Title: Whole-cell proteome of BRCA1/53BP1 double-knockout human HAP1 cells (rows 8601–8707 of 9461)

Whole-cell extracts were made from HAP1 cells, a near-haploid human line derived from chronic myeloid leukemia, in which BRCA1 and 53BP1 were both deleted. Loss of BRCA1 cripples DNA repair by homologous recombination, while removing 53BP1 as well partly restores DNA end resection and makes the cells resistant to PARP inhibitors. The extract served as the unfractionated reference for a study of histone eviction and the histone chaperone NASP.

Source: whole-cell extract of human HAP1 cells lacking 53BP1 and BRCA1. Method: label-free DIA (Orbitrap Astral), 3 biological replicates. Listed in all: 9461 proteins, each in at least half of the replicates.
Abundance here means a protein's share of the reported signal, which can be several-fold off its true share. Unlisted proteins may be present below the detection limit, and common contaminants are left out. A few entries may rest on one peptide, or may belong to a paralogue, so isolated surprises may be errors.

{"rank": 8601, "symbol": "ZNF189", "protein_name": "Zinc finger protein 189", "amount (ppm)": 0.48, "found_in": "3/3"}
{"rank": 8602, "symbol": "RASSF4", "protein_name": "Ras association domain-containing protein 4", "amount (ppm)": 0.48, "found_in": "3/3"}
{"rank": 8603, "symbol": "LRFN1", "protein_name": "Leucine-rich repeat and fibronectin type III domain-containing protein 1", "amount (ppm)": 0.48, "found_in": "3/3"}
{"rank": 8604, "symbol": "FAM199X", "protein_name": "Protein FAM199X", "amount (ppm)": 0.48, "found_in": "3/3"}
{"rank": 8605, "symbol": "NELL2", "protein_name": "Protein kinase C-binding protein NELL2", "amount (ppm)": 0.48, "found_in": "3/3"}
{"rank": 8606, "symbol": "TRAIP", "protein_name": "E3 ubiquitin-protein ligase TRAIP", "amount (ppm)": 0.48, "found_in": "2/3"}
{"rank": 8607, "symbol": "NBDY", "protein_name": "Negative regulator of P-body association", "amount (ppm)": 0.48, "found_in": "3/3"}
{"rank": 8608, "symbol": "TBC1D2", "protein_name": "TBC1 domain family member 2A", "amount (ppm)": 0.48, "found_in": "3/3"}
{"rank": 8609, "symbol": "TMEM175", "protein_name": "Endosomal/lysosomal proton channel TMEM175", "amount (ppm)": 0.48, "found_in": "3/3"}
{"rank": 8610, "symbol": "ZDHHC14/ZDHHC18", "protein_name": "Palmitoyltransferase ZDHHC14", "amount (ppm)": 0.47, "found_in": "3/3"}
{"rank": 8611, "symbol": "ZNF205", "protein_name": "Transcriptional repressor RHIT", "amount (ppm)": 0.47, "found_in": "3/3"}
{"rank": 8612, "symbol": "CLN8", "protein_name": "Protein CLN8", "amount (ppm)": 0.47, "found_in": "3/3"}
{"rank": 8613, "symbol": "USP54", "protein_name": "Ubiquitin carboxyl-terminal hydrolase 54", "amount (ppm)": 0.47, "found_in": "3/3"}
{"rank": 8614, "symbol": "CEBPA", "protein_name": "CCAAT/enhancer-binding protein alpha", "amount (ppm)": 0.47, "found_in": "3/3"}
{"rank": 8615, "symbol": "KITLG", "protein_name": "Kit ligand", "amount (ppm)": 0.47, "found_in": "3/3"}
{"rank": 8616, "symbol": "ZNF773", "protein_name": "Zinc finger protein 773", "amount (ppm)": 0.47, "found_in": "3/3"}
{"rank": 8617, "symbol": "SCMH1", "protein_name": "Polycomb protein SCMH1", "amount (ppm)": 0.47, "found_in": "3/3"}
{"rank": 8618, "symbol": "RAB11FIP4/RAB11FIP3", "protein_name": "Rab11 family-interacting protein 4", "amount (ppm)": 0.47, "found_in": "3/3"}
{"rank": 8619, "symbol": "SAMTOR", "protein_name": "S-adenosylmethionine sensor upstream of mTORC1", "amount (ppm)": 0.47, "found_in": "3/3"}
{"rank": 8620, "symbol": "C1orf159", "protein_name": "Uncharacterized protein C1orf159", "amount (ppm)": 0.47, "found_in": "3/3"}
{"rank": 8621, "symbol": "AKIP1", "protein_name": "A-kinase-interacting protein 1", "amount (ppm)": 0.47, "found_in": "3/3"}
{"rank": 8622, "symbol": "MYO3B", "protein_name": "Myosin-IIIb", "amount (ppm)": 0.47, "found_in": "3/3"}
{"rank": 8623, "symbol": "SAMD8", "protein_name": "Sphingomyelin synthase-related protein 1", "amount (ppm)": 0.47, "found_in": "2/3"}
{"rank": 8624, "symbol": "CHL1", "protein_name": "Neural cell adhesion molecule L1-like protein", "amount (ppm)": 0.46, "found_in": "2/3"}
{"rank": 8625, "symbol": "NID2", "protein_name": "Nidogen-2", "amount (ppm)": 0.46, "found_in": "3/3"}
{"rank": 8626, "symbol": "CEP57", "protein_name": "Centrosomal protein of 57 kDa", "amount (ppm)": 0.46, "found_in": "3/3"}
{"rank": 8627, "symbol": "JDP2", "protein_name": "Jun dimerization protein 2", "amount (ppm)": 0.46, "found_in": "3/3"}
{"rank": 8628, "symbol": "OLIG3", "protein_name": "Oligodendrocyte transcription factor 3", "amount (ppm)": 0.46, "found_in": "3/3"}
{"rank": 8629, "symbol": "CGRRF1", "protein_name": "Cell growth regulator with RING finger domain protein 1", "amount (ppm)": 0.46, "found_in": "3/3"}
{"rank": 8630, "symbol": "CHST3", "protein_name": "Carbohydrate sulfotransferase 3", "amount (ppm)": 0.46, "found_in": "3/3"}
{"rank": 8631, "symbol": "DYRK2", "protein_name": "Dual specificity tyrosine-phosphorylation-regulated kinase 2", "amount (ppm)": 0.46, "found_in": "3/3"}
{"rank": 8632, "symbol": "PKP1", "protein_name": "Plakophilin-1", "amount (ppm)": 0.46, "found_in": "3/3"}
{"rank": 8633, "symbol": "VASH1", "protein_name": "Tubulinyl-Tyr carboxypeptidase 1", "amount (ppm)": 0.46, "found_in": "3/3"}
{"rank": 8634, "symbol": "EFCAB7", "protein_name": "EF-hand calcium-binding domain-containing protein 7", "amount (ppm)": 0.46, "found_in": "3/3"}
{"rank": 8635, "symbol": "FKTN", "protein_name": "Ribitol-5-phosphate transferase FKTN", "amount (ppm)": 0.46, "found_in": "3/3"}
{"rank": 8636, "symbol": "PCDH1", "protein_name": "Protocadherin-1", "amount (ppm)": 0.46, "found_in": "3/3"}
{"rank": 8637, "symbol": "BDP1", "protein_name": "Transcription factor TFIIIB component B'' homolog", "amount (ppm)": 0.45, "found_in": "3/3"}
{"rank": 8638, "symbol": "ARL16", "protein_name": "ADP-ribosylation factor-like protein 16", "amount (ppm)": 0.45, "found_in": "2/3"}
{"rank": 8639, "symbol": "TMEM53", "protein_name": "Transmembrane protein 53", "amount (ppm)": 0.45, "found_in": "2/3"}
{"rank": 8640, "symbol": "TFCP2L1", "protein_name": "Transcription factor CP2-like protein 1", "amount (ppm)": 0.45, "found_in": "3/3"}
{"rank": 8641, "symbol": "SLC35F5", "protein_name": "Solute carrier family 35 member F5", "amount (ppm)": 0.45, "found_in": "3/3"}
{"rank": 8642, "symbol": "CRY1", "protein_name": "Cryptochrome-1", "amount (ppm)": 0.45, "found_in": "3/3"}
{"rank": 8643, "symbol": "MAP3K5", "protein_name": "Mitogen-activated protein kinase kinase kinase 5", "amount (ppm)": 0.45, "found_in": "3/3"}
{"rank": 8644, "symbol": "ZNF174", "protein_name": "Zinc finger protein 174", "amount (ppm)": 0.45, "found_in": "3/3"}
{"rank": 8645, "symbol": "SLC25A23", "protein_name": "Mitochondrial adenyl nucleotide antiporter SLC25A23", "amount (ppm)": 0.45, "found_in": "3/3"}
{"rank": 8646, "symbol": "HPS4", "protein_name": "BLOC-3 complex member HPS4", "amount (ppm)": 0.45, "found_in": "3/3"}
{"rank": 8647, "symbol": "CCND1", "protein_name": "G1/S-specific cyclin-D1", "amount (ppm)": 0.45, "found_in": "2/3"}
{"rank": 8648, "symbol": "RPS6KC1", "protein_name": "Ribosomal protein S6 kinase delta-1", "amount (ppm)": 0.45, "found_in": "3/3"}
{"rank": 8649, "symbol": "THBS1", "protein_name": "Thrombospondin-1", "amount (ppm)": 0.44, "found_in": "3/3"}
{"rank": 8650, "symbol": "LURAP1", "protein_name": "Leucine rich adaptor protein 1", "amount (ppm)": 0.44, "found_in": "3/3"}
{"rank": 8651, "symbol": "MAFK", "protein_name": "Transcription factor MafK", "amount (ppm)": 0.44, "found_in": "3/3"}
{"rank": 8652, "symbol": "SMO", "protein_name": "Protein smoothened", "amount (ppm)": 0.44, "found_in": "2/3"}
{"rank": 8653, "symbol": "PHACTR2", "protein_name": "Phosphatase and actin regulator 2", "amount (ppm)": 0.44, "found_in": "3/3"}
{"rank": 8654, "symbol": "GUCD1", "protein_name": "Protein GUCD1", "amount (ppm)": 0.44, "found_in": "3/3"}
{"rank": 8655, "symbol": "LRRC58", "protein_name": "Leucine-rich repeat-containing protein 58", "amount (ppm)": 0.44, "found_in": "3/3"}
{"rank": 8656, "symbol": "HYKK", "protein_name": "Hydroxylysine kinase", "amount (ppm)": 0.44, "found_in": "3/3"}
{"rank": 8657, "symbol": "SERPINB7", "protein_name": "Serpin B7", "amount (ppm)": 0.43, "found_in": "3/3"}
{"rank": 8658, "symbol": "MEF2A", "protein_name": "Myocyte-specific enhancer factor 2A", "amount (ppm)": 0.43, "found_in": "3/3"}
{"rank": 8659, "symbol": "WSB2", "protein_name": "WD repeat and SOCS box-containing protein 2", "amount (ppm)": 0.43, "found_in": "3/3"}
{"rank": 8660, "symbol": "RGL2", "protein_name": "Ral guanine nucleotide dissociation stimulator-like 2", "amount (ppm)": 0.43, "found_in": "3/3"}
{"rank": 8661, "symbol": "ZFP30/ZFP14", "protein_name": "Zinc finger protein 30 homolog", "amount (ppm)": 0.43, "found_in": "2/3"}
{"rank": 8662, "symbol": "ASB13", "protein_name": "Ankyrin repeat and SOCS box protein 13", "amount (ppm)": 0.43, "found_in": "3/3"}
{"rank": 8663, "symbol": "ZNRF1", "protein_name": "E3 ubiquitin-protein ligase ZNRF1", "amount (ppm)": 0.43, "found_in": "2/3"}
{"rank": 8664, "symbol": "PARP10", "protein_name": "Protein mono-ADP-ribosyltransferase PARP10", "amount (ppm)": 0.43, "found_in": "2/3"}
{"rank": 8665, "symbol": "CYP1B1", "protein_name": "Cytochrome P450 1B1", "amount (ppm)": 0.43, "found_in": "3/3"}
{"rank": 8666, "symbol": "ZBTB48", "protein_name": "Zinc finger and BTB domain-containing protein 48", "amount (ppm)": 0.43, "found_in": "2/3"}
{"rank": 8667, "symbol": "HOXD13", "protein_name": "Homeobox protein Hox-D13", "amount (ppm)": 0.43, "found_in": "3/3"}
{"rank": 8668, "symbol": "ZNF664", "protein_name": "Zinc finger protein 664", "amount (ppm)": 0.43, "found_in": "3/3"}
{"rank": 8669, "symbol": "TGDS", "protein_name": "dTDP-D-glucose 4,6-dehydratase", "amount (ppm)": 0.43, "found_in": "3/3"}
{"rank": 8670, "symbol": "ETV3", "protein_name": "ETS translocation variant 3", "amount (ppm)": 0.43, "found_in": "3/3"}
{"rank": 8671, "symbol": "ATP6V0C", "protein_name": "V-type proton ATPase 16 kDa proteolipid subunit c", "amount (ppm)": 0.42, "found_in": "3/3"}
{"rank": 8672, "symbol": "TLE2", "protein_name": "Transducin-like enhancer protein 2", "amount (ppm)": 0.42, "found_in": "3/3"}
{"rank": 8673, "symbol": "GFOD1", "protein_name": "Glucose-fructose oxidoreductase domain-containing protein 1", "amount (ppm)": 0.42, "found_in": "3/3"}
{"rank": 8674, "symbol": "LRP5", "protein_name": "Low-density lipoprotein receptor-related protein 5", "amount (ppm)": 0.42, "found_in": "3/3"}
{"rank": 8675, "symbol": "ETFRF1", "protein_name": "Electron transfer flavoprotein regulatory factor 1", "amount (ppm)": 0.42, "found_in": "2/3"}
{"rank": 8676, "symbol": "CES2", "protein_name": "Cocaine esterase", "amount (ppm)": 0.42, "found_in": "3/3"}
{"rank": 8677, "symbol": "KLHL5", "protein_name": "Kelch-like protein 5", "amount (ppm)": 0.42, "found_in": "3/3"}
{"rank": 8678, "symbol": "KIAA1958", "protein_name": "Uncharacterized protein KIAA1958", "amount (ppm)": 0.42, "found_in": "3/3"}
{"rank": 8679, "symbol": "POM121C", "protein_name": "Nuclear envelope pore membrane protein POM 121C", "amount (ppm)": 0.42, "found_in": "3/3"}
{"rank": 8680, "symbol": "PEX11G", "protein_name": "Peroxisomal membrane protein 11C", "amount (ppm)": 0.42, "found_in": "3/3"}
{"rank": 8681, "symbol": "SGMS2", "protein_name": "Phosphatidylcholine:ceramide cholinephosphotransferase 2", "amount (ppm)": 0.42, "found_in": "3/3"}
{"rank": 8682, "symbol": "SLCO4A1", "protein_name": "Solute carrier organic anion transporter family member 4A1", "amount (ppm)": 0.42, "found_in": "3/3"}
{"rank": 8683, "symbol": "FGF13", "protein_name": "Fibroblast growth factor 13", "amount (ppm)": 0.42, "found_in": "3/3"}
{"rank": 8684, "symbol": "E2F2", "protein_name": "Transcription factor E2F2", "amount (ppm)": 0.41, "found_in": "3/3"}
{"rank": 8685, "symbol": "GPATCH2L", "protein_name": "G patch domain-containing protein 2-like", "amount (ppm)": 0.41, "found_in": "2/3"}
{"rank": 8686, "symbol": "ZNF460", "protein_name": "Zinc finger protein 460", "amount (ppm)": 0.41, "found_in": "3/3"}
{"rank": 8687, "symbol": "CBFA2T2", "protein_name": "Protein CBFA2T2", "amount (ppm)": 0.41, "found_in": "3/3"}
{"rank": 8688, "symbol": "CUL9", "protein_name": "Cullin-9", "amount (ppm)": 0.41, "found_in": "3/3"}
{"rank": 8689, "symbol": "HBQ1", "protein_name": "Hemoglobin subunit theta-1", "amount (ppm)": 0.41, "found_in": "3/3"}
{"rank": 8690, "symbol": "GABRA5", "protein_name": "Gamma-aminobutyric acid receptor subunit alpha-5", "amount (ppm)": 0.41, "found_in": "3/3"}
{"rank": 8691, "symbol": "FN1", "protein_name": "Fibronectin", "amount (ppm)": 0.41, "found_in": "3/3"}
{"rank": 8692, "symbol": "SLF2", "protein_name": "SMC5-SMC6 complex localization factor protein 2", "amount (ppm)": 0.41, "found_in": "3/3"}
{"rank": 8693, "symbol": "TMTC2", "protein_name": "Protein O-mannosyl-transferase TMTC2", "amount (ppm)": 0.41, "found_in": "3/3"}
{"rank": 8694, "symbol": "SPARC", "protein_name": "SPARC", "amount (ppm)": 0.41, "found_in": "3/3"}
{"rank": 8695, "symbol": "MTURN", "protein_name": "Maturin", "amount (ppm)": 0.41, "found_in": "3/3"}
{"rank": 8696, "symbol": "RBM24", "protein_name": "RNA-binding protein 24", "amount (ppm)": 0.41, "found_in": "3/3"}
{"rank": 8697, "symbol": "MFSD11", "protein_name": "UNC93-like protein MFSD11", "amount (ppm)": 0.4, "found_in": "3/3"}
{"rank": 8698, "symbol": "ADAP2", "protein_name": "Arf-GAP with dual PH domain-containing protein 2", "amount (ppm)": 0.4, "found_in": "2/3"}
{"rank": 8699, "symbol": "RAB4B", "protein_name": "Ras-related protein Rab-4B", "amount (ppm)": 0.4, "found_in": "3/3"}
{"rank": 8700, "symbol": "DOCK3", "protein_name": "Dedicator of cytokinesis protein 3", "amount (ppm)": 0.4, "found_in": "3/3"}
{"rank": 8701, "symbol": "CDKN2AIPNL", "protein_name": "CDKN2AIP N-terminal-like protein", "amount (ppm)": 0.4, "found_in": "2/3"}
{"rank": 8702, "symbol": "SNAPC2", "protein_name": "snRNA-activating protein complex subunit 2", "amount (ppm)": 0.4, "found_in": "3/3"}
{"rank": 8703, "symbol": "ZNF557", "protein_name": "Zinc finger protein 557", "amount (ppm)": 0.4, "found_in": "2/3"}
{"rank": 8704, "symbol": "RAB9B", "protein_name": "Ras-related protein Rab-9B", "amount (ppm)": 0.4, "found_in": "2/3"}
{"rank": 8705, "symbol": "CREBZF", "protein_name": "CREB/ATF bZIP transcription factor", "amount (ppm)": 0.4, "found_in": "3/3"}
{"rank": 8706, "symbol": "PITX1/PITX2", "protein_name": "Pituitary homeobox 1", "amount (ppm)": 0.39, "found_in": "3/3"}
{"rank": 8707, "symbol": "KRCC1", "protein_name": "Lysine-rich coiled-coil protein 1", "amount (ppm)": 0.39, "found_in": "2/3"}